eef1e1, Eukaryotic translation elongation factor 1 epsilon-1, Danio rerio

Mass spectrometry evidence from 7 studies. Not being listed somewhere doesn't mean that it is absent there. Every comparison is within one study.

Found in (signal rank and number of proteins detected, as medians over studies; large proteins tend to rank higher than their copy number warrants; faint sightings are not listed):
* PAC2 cells — rank 2500 of 6400 (1 study)
* liver — rank 2300 of 5200 (1 study)
* embryo — rank 3500 of 7700 (1 study)
* larval trunk — rank 3100 of 5700 (1 study)
* sperm — rank 2900 of 4700 (1 study)
* ventricle — rank 3000 of 5000 (1 study)
* atrium — rank 3200 of 5300 (1 study)
* larva — rank 3500 of 6000 (1 study)